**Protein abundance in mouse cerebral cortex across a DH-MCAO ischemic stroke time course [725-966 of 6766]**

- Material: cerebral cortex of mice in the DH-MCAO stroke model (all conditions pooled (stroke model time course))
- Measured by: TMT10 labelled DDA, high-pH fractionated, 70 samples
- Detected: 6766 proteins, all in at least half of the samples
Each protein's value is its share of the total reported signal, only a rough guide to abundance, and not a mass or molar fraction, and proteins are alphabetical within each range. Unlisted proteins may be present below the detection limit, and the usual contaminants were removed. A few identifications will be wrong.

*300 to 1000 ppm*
Gene,Protein name
Acan,Aggrecan core protein
Acsl6,Long-chain-fatty-acid--CoA ligase 6
Acss2,"Acetyl-coenzyme A synthetase, cytoplasmic"
Actr3b,Actin-related protein 3B
Adam22,Disintegrin and metalloproteinase domain-containing protein 22
Aldh4a1,"Delta-1-pyrroline-5-carboxylate dehydrogenase, mitochondrial"
Anxa2,Annexin A2
Apoe,Apolipoprotein E
Appl1,DCC-interacting protein 13-alpha
Arpc4,Actin-related protein 2/3 complex subunit 4
Arrb1,Beta-arrestin-1
Atp1b2,Sodium/potassium-transporting ATPase subunit beta-2
Atp6v1d,V-type proton ATPase subunit D
Auh,"Methylglutaconyl-CoA hydratase, mitochondrial"
Bpnt1,"3'(2'),5'-bisphosphate nucleotidase 1"
Bzw1,eIF5-mimic protein 2
Cab39,Calcium-binding protein 39
Camk1d,Calcium/calmodulin-dependent protein kinase type 1D
Capn2,Calpain-2 catalytic subunit
Caprin1,Caprin-1
Cask,Peripheral plasma membrane protein CASK
Caskin1,Caskin-1
Cdc37,Hsp90 co-chaperone Cdc37
Ckap5,Cytoskeleton-associated protein 5
Cmas,N-acylneuraminate cytidylyltransferase
Cox5b,"Cytochrome c oxidase subunit 5B, mitochondrial"
Cpne6,Copine-6
Ctbp1,C-terminal-binding protein 1
Ctnna2,Catenin alpha-2
Ddt,D-dopachrome decarboxylase
Ddx46,Probable ATP-dependent RNA helicase DDX46
Dhx15,ATP-dependent RNA helicase DHX15
Dmtn,Dematin
Eftud2,116 kDa U5 small nuclear ribonucleoprotein component
Ehd3,EH domain-containing protein 3
Eif2s1,Eukaryotic translation initiation factor 2 subunit 1
Eif3l,Eukaryotic translation initiation factor 3 subunit L
Eif4a1,Eukaryotic initiation factor 4A-I
Eif4g1,Eukaryotic translation initiation factor 4 gamma 1
Eif4g3,Eukaryotic translation initiation factor 4 gamma 3
Eif5,Eukaryotic translation initiation factor 5
Eps15l1,Epidermal growth factor receptor substrate 15-like 1
Farsa,Phenylalanine--tRNA ligase alpha subunit
Fga,Fibrinogen alpha chain
Fgg,Fibrinogen gamma chain
Fkbp1a,Peptidyl-prolyl cis-trans isomerase FKBP1A
Fkbp3,Peptidyl-prolyl cis-trans isomerase FKBP3
Gc,Vitamin D-binding protein
Gclc,Glutamate--cysteine ligase catalytic subunit
Gmfb,Glia maturation factor beta
Gnb5,Guanine nucleotide-binding protein subunit beta-5
Gpm6a,Neuronal membrane glycoprotein M6-a
Grb2,Growth factor receptor-bound protein 2
Gsta4,Glutathione S-transferase A4
Hadhb,"Trifunctional enzyme subunit beta, mitochondrial"
Hcfc1,Host cell factor 1
Hist1h2bp/H2bc3/H2bc7/…,Histone H2B type 1-P
Hmgcs1,"Hydroxymethylglutaryl-CoA synthase, cytoplasmic"
Icam5,Intercellular adhesion molecule 5
Itpr1,"Inositol 1,4,5-trisphosphate-gated calcium channel ITPR1"
Lancl2,LanC-like protein 2
Lmnb1,Lamin-B1
Map7d2,MAP7 domain-containing protein 2
Mapk10,Mitogen-activated protein kinase 10
Mapre1,Microtubule-associated protein RP/EB family member 1
Mapre2,Microtubule-associated protein RP/EB family member 2
Marcks,Myristoylated alanine-rich C-kinase substrate
Mark1,Serine/threonine-protein kinase MARK1
Mccc1,"Methylcrotonoyl-CoA carboxylase subunit alpha, mitochondrial"
Mif,Macrophage migration inhibitory factor
Mt3,Metallothionein-3
Nampt,Nicotinamide phosphoribosyltransferase
Ntm,Neurotrimin
Pcbp2,Poly(rC)-binding protein 2
Pcyt2,Ethanolamine-phosphate cytidylyltransferase
Pdia6,Protein disulfide-isomerase A6
Pi4ka,Phosphatidylinositol 4-kinase alpha
Ppa2,"Inorganic pyrophosphatase 2, mitochondrial"
Ppm1a,Protein phosphatase 1A
Ppp1r12a,Protein phosphatase 1 regulatory subunit 12A
Prkar2a,cAMP-dependent protein kinase type II-alpha regulatory subunit
Prkcsh,Glucosidase 2 subunit beta
Prrc2c,Protein PRRC2C
Psma2,Proteasome subunit alpha type-2
Psma5,Proteasome subunit alpha type-5
Psmb1,Proteasome subunit beta type-1
Psmb2,Proteasome subunit beta type-2
Psmb5,Proteasome subunit beta type-5
Psmd12,26S proteasome non-ATPase regulatory subunit 12
Ptges3,Prostaglandin E synthase 3
Ptgr2,Prostaglandin reductase 2
Ptpa,Serine/threonine-protein phosphatase 2A activator
Rab10,Ras-related protein Rab-10
Rab11b,Ras-related protein Rab-11B
Ranbp1,Ran-specific GTPase-activating protein
Rpl17,Large ribosomal subunit protein uL22
Rpl7,Large ribosomal subunit protein uL30
Rps6,Small ribosomal subunit protein eS6
Rrbp1,Ribosome-binding protein 1
Sec14l2,SEC14-like protein 2
Septin6,Septin-6
Serbp1,SERPINE1 mRNA-binding protein 1
Sf3b1,Splicing factor 3B subunit 1
Slc3a2,Amino acid transporter heavy chain SLC3A2
Snx1,Sorting nexin-1
Sptb,"Spectrin beta chain, erythrocytic"
Srrt,Serrate RNA effector molecule homolog
Tars3,"Threonine--tRNA ligase 2, cytoplasmic"
Tbca,Tubulin-specific chaperone A
Tcea1,Transcription elongation factor A protein 1
Tcerg1,Transcription elongation regulator 1
Thumpd1,THUMP domain-containing protein 1
Uba3,NEDD8-activating enzyme E1 catalytic subunit
Ube2v1,Ubiquitin-conjugating enzyme E2 variant 1
Uchl3/Uchl4,Ubiquitin carboxyl-terminal hydrolase isozyme L3
Vat1l,Synaptic vesicle membrane protein VAT-1 homolog-like
Vps26b,Vacuolar protein sorting-associated protein 26B

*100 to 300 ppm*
Gene,Protein
Acadm,"Medium-chain specific acyl-CoA dehydrogenase, mitochondrial"
Acadvl,"Very long-chain specific acyl-CoA dehydrogenase, mitochondrial"
Acat2,"Acetyl-CoA acetyltransferase, cytosolic"
Acsbg1,Long-chain-fatty-acid--CoA ligase ACSBG1
Adprh,ADP-ribosylhydrolase ARH1
Aimp1,Aminoacyl tRNA synthase complex-interacting multifunctional protein 1
Alcam,CD166 antigen
Ampd2,AMP deaminase 2
Ap1m1,AP-1 complex subunit mu-1
Arcn1,Coatomer subunit delta
Arpc5,Actin-related protein 2/3 complex subunit 5
Arpc5l,Actin-related protein 2/3 complex subunit 5-like protein
Atl1,Atlastin-1
Bdh1,"D-beta-hydroxybutyrate dehydrogenase, mitochondrial"
Blmh,Bleomycin hydrolase
Blvra,Biliverdin reductase A
Bphl,Serine hydrolase BPHL
Calu,Calumenin
Cat,Catalase
Cbx3,Chromobox protein homolog 3
Cfl2,Cofilin-2
Chl1,Neural cell adhesion molecule L1-like protein
Chordc1,Cysteine and histidine-rich domain-containing protein 1
Clasp2,CLIP-associating protein 2
Clybl,"Citramalyl-CoA lyase, mitochondrial"
Coro1b,Coronin-1B
Coro7,Coronin-7
Cox7a2,"Cytochrome c oxidase subunit 7A2, mitochondrial"
Cul2,Cullin-2
Cul3,Cullin-3
Dctn3,Dynactin subunit 3
Ddx39b,Spliceosome RNA helicase Ddx39b
Dnaja2,DnaJ homolog subfamily A member 2
Dpp6,A-type potassium channel modulatory protein DPP6
Dync1i1,Cytoplasmic dynein 1 intermediate chain 1
Dynll2,"Dynein light chain 2, cytoplasmic"
Eif2s3x,"Eukaryotic translation initiation factor 2 subunit 3, X-linked"
Eif3j1/Eif3j2,Eukaryotic translation initiation factor 3 subunit J-A
Erc2,ERC protein 2
Etfdh,"Electron transfer flavoprotein-ubiquinone oxidoreductase, mitochondrial"
Fdps,Farnesyl pyrophosphate synthase
Fech,"Ferrochelatase, mitochondrial"
Fth1,Ferritin heavy chain
Gas7,Growth arrest-specific protein 7
Gfm1,"Elongation factor G, mitochondrial"
Ggct,Gamma-glutamylcyclotransferase
Gpr158,Metabotropic glycine receptor
Grhpr,Glyoxylate reductase/hydroxypyruvate reductase
Grpel1,"GrpE protein homolog 1, mitochondrial"
Gsr,"Glutathione reductase, mitochondrial"
Hint1,Adenosine 5'-monophosphoramidase HINT1
Hnrnpa0,Heterogeneous nuclear ribonucleoprotein A0
Hnrnpf,Heterogeneous nuclear ribonucleoprotein F
Inpp1,Inositol polyphosphate 1-phosphatase
Iqsec1,IQ motif and SEC7 domain-containing protein 1
Itpka,Inositol-trisphosphate 3-kinase A
Kcnab2,Voltage-gated potassium channel subunit beta-2
Lgalsl,Galectin-related protein
Madd,MAP kinase-activating death domain protein
Mat2b,Methionine adenosyltransferase 2 subunit beta
Mmut,"Methylmalonyl-CoA mutase, mitochondrial"
Myl12b,Myosin regulatory light chain 12B
Nap1l4,Nucleosome assembly protein 1-like 4
Ncam2,Neural cell adhesion molecule 2
Ndufa12,NADH dehydrogenase [ubiquinone] 1 alpha subcomplex subunit 12
Ndufa6,NADH dehydrogenase [ubiquinone] 1 alpha subcomplex subunit 6
Ndufa8,NADH dehydrogenase [ubiquinone] 1 alpha subcomplex subunit 8
Ndufs4,"NADH dehydrogenase [ubiquinone] iron-sulfur protein 4, mitochondrial"
Nedd4,E3 ubiquitin-protein ligase NEDD4
Nedd8,Ubiquitin-like protein NEDD8
Negr1,Neuronal growth regulator 1
Nipsnap1,Protein NipSnap homolog 1
Nptx1,Neuronal pentraxin-1
Nt5dc3,5'-nucleotidase domain-containing protein 3
Oga,Protein O-GlcNAcase
Pdap1,28 kDa heat- and acid-stable phosphoprotein
Pde1b,"Dual specificity calcium/calmodulin-dependent 3',5'-cyclic nucleotide phosphodiesterase 1B"
Pdxp,Chronophin
Pea15,Astrocytic phosphoprotein PEA-15
Pepd,Xaa-Pro dipeptidase
Pgm3,Phosphoacetylglucosamine mutase
Phactr1,Phosphatase and actin regulator 1
Pitrm1,"Presequence protease, mitochondrial"
Plpbp,Pyridoxal phosphate homeostasis protein
Ppm1e,Protein phosphatase 1E
Prkar1a,cAMP-dependent protein kinase type I-alpha regulatory subunit
Prkca,Protein kinase C alpha type
Prkcd,Protein kinase C delta type
Rab2a,Ras-related protein Rab-2A
Rab3c,Ras-related protein Rab-3C
Rac1,Ras-related C3 botulinum toxin substrate 1
Rap1gap2,Rap1 GTPase-activating protein 2
Rcn2,Reticulocalbin-2
Rgs6,Regulator of G-protein signaling 6
Rida,2-iminobutanoate/2-iminopropanoate deaminase
Rpl10/Rpl10l,Large ribosomal subunit protein uL16
Rpl23a,Large ribosomal subunit protein uL23
Rpl28,Large ribosomal subunit protein eL28
Rpl30,Large ribosomal subunit protein eL30
Rps10,Small ribosomal subunit protein eS10
Rps12,Small ribosomal subunit protein eS12
Sbf1,Myotubularin-related protein 5
Sec23a,Protein transport protein Sec23A
Septin4,Septin-4
Sh3glb2,Endophilin-B2
Sncb,Beta-synuclein
Snx6,Sorting nexin-6
Srr,Serine racemase
Synpo,Synaptopodin
Syp,Synaptophysin
Tagln2,Transgelin-2
Tnik,Traf2 and NCK-interacting protein kinase
Tpm4,Tropomyosin alpha-4 chain
Tst,Thiosulfate sulfurtransferase
Twf2,Twinfilin-2
Ubap2l,Ubiquitin-associated protein 2-like
Ube2i,SUMO-conjugating enzyme UBC9
Ube2n,Ubiquitin-conjugating enzyme E2 N
Uso1,General vesicular transport factor p115
Vapa,Vesicle-associated membrane protein-associated protein A
Vbp1,Prefoldin subunit 3
Vps29,Vacuolar protein sorting-associated protein 29
Vwa5a,von Willebrand factor A domain-containing protein 5A
Wbp2,WW domain-binding protein 2
Zc2hc1a,Zinc finger C2HC domain-containing protein 1A